== Plekhb2 – Pleckstrin homology domain containing B2 in Rattus norvegicus ==

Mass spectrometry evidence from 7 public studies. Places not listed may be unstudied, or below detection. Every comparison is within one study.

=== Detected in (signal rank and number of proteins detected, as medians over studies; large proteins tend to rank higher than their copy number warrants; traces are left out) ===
  NR8383 cells  #2700 of 6000 (1 study)
  heart  #2500 of 4600 (1 study)
  neurointermediate lobe of pituitary  #4300 of 7400 (2 studies, 3900 to 4600)
  bone marrow mesenchymal stromal cells  #4600 of 7300 (1 study)
  INS-1E cells  #6600 of 10000 (1 study)

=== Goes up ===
  3D spheroid culture vs 2D monolayer culture, in primary cells from DMBA-induced mammary tumours of female Wistar rats, expanded in culture: 2.2x (n=5)

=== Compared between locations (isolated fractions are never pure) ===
  nucleus vs total lysate, in Rattus norvegicus INS-1E cells: 2.6x higher (n=3)